# Autophagy protein 16 (ATG16) in Saccharomyces cerevisiae

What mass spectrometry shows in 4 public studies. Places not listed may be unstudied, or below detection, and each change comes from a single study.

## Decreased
* Saccharomyces cerevisiae cells | 2 h recovery vs YPE growth, wild type | 2× (n=3)

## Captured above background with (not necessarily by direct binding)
* anti-GFP pull-downs from rapamycin-treated Saccharomyces cerevisiae cells | eGFP-Atg8 pull-down vs untagged control | quantified only in eGFP-Atg8 bait (n=4)

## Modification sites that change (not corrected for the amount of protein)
* S144 phosphorylation (Q03818): Saccharomyces cerevisiae cells grown in synthetic dextrose complete medium | rapamycin for 1 h vs untreated, in npr1 deletion cells | 6.4× higher (n=3)
* S144 phosphorylation (Q03818): Saccharomyces cerevisiae wild-type cells grown in synthetic dextrose complete medium | nitrogen starvation vs exponential growth, wild type | 5.4× higher (n=6)